== PGK Phosphoglycerate kinase in Aedes aegypti [Q8WQL0] ==

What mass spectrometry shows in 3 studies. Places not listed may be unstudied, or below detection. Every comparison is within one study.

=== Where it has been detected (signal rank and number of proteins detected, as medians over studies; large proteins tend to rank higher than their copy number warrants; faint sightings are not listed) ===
• Aag-2 cells [rank 22 of 1400 (1 study)]
• Aag-2 cells (Aedes aegypti with Chikungunya virus) [rank 21 of 1300 (1 study)]
• midgut [rank 160 of 2900 (1 study)]
• embryo (Aedes aegypti with Wolbachia pipientis) [rank 100 of 1000 (1 study)]
• testis (Aedes aegypti with Wolbachia pipientis) [rank 170 of 2400 (1 study)]